PA 32:0

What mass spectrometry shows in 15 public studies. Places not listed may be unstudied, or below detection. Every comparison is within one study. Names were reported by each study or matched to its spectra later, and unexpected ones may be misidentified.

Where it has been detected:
leaf (Arabidopsis thaliana) | 1 study
root (Arabidopsis thaliana) | 1 study
blood plasma (Homo sapiens) | 1 study
Huh-7 Lok cells (Homo sapiens) | 1 study
liver (Homo sapiens) | 1 study
brain organoids (Homo sapiens) | 1 study
dorsal root ganglion (Mus musculus) | 1 study
sciatic nerve (Mus musculus) | 1 study
skeletal muscle (Mus musculus) | 1 study
RAW264.7 cells (Mus musculus) | 1 study
kidney (Mus musculus) | 1 study
entorhinal cortex (Mus musculus) | 1 study
primary visual cortex (Mus musculus) | 1 study
cortical neurons (Mus musculus) | 1 study
activated B cells (Mus musculus) | 1 study
CH12 cells (Mus musculus) | 1 study
brain (Mus musculus) | 1 study
spinal cord (Mus musculus) | 1 study
blood serum (Mus musculus) | 1 study
Neuro2A cells (Mus musculus) | 1 study

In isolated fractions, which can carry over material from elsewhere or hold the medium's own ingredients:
RAW264.7 cells, dense microsomes (Mus musculus) | 1 study
RAW264.7 cells, mitochondria (Mus musculus) | 1 study
RAW264.7 cells, nucleus (Mus musculus) | 1 study
RAW264.7 cells, plasma membrane (Mus musculus) | 1 study

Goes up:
TMEM120A expression vs mock vector, in mouse Neuro2A Piezo1-knockout cells transiently transfected with a plasmid: 4.5× (n=3)

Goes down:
dominant-negative Twinkle (K320E) vs Cre control, in in vitro LPS-activated splenic B cells from mice: 1.7× (n=7)
TFG knockout vs wild type, in CH12 mouse B lymphoma cells: 2.1× (n=7)
high cholesterol/high fat diet vs normal diet, both wild type, in thioglycollate-elicited peritoneal macrophages of male mice: 1.9× (n=9)
aged (112 weeks) vs young (8 weeks), in femoral muscle of male C57BL/6J mice: 2.1× (n=5)
Cre-positive (Myrf loss) vs Cre-negative, 12 weeks after tamoxifen, in spinal cord of Plp1-iCKO-Myrf mice: 2.1× (n=5)
Cre-positive (Myrf loss) vs Cre-negative, 18 weeks after tamoxifen, in spinal cord of Plp1-iCKO-Myrf mice: 9.2× (n=8)
Cre-positive (Myrf loss) vs Cre-negative, 24 weeks after tamoxifen, in spinal cord of Plp1-iCKO-Myrf mice: 8.5× (n=3)